PEX19-1 – Peroxisome biogenesis protein 19-1 in Arabidopsis thaliana [Q9SRQ3]

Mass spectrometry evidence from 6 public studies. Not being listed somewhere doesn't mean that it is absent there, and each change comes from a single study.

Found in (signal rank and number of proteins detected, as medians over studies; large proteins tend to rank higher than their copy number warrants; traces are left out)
  whole plant | no. 4400 of 7600 (2 studies, 3200 to 5600)
  seedling | no. 3900 of 5800 (3 studies, 2500 to 3900)

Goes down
  carbon starvation vs control with carbon, in atg5 knockout, in Arabidopsis thaliana plants: 19-fold (n=4)

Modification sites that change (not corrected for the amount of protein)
  K103 ubiquitination (K-ε-GG) (Q9SRQ3): dexamethasone (10 µM, 6 h, VND7 induction) vs mock, in VND7-VP16-GR line, in 10-day-old Arabidopsis thaliana seedlings: 2.2-fold higher (n=4)